fis1, Mitochondrial fission 1 protein, Danio rerio

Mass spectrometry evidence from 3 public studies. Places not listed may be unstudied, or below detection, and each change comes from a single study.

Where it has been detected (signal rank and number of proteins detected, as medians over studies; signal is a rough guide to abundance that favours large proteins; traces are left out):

- ventricle — no. 2500 of 5000 (1 study)
- atrium — no. 2800 of 5300 (1 study)
- sperm — no. 2800 of 4700 (1 study)
- larval trunk — no. 3500 of 5700 (1 study)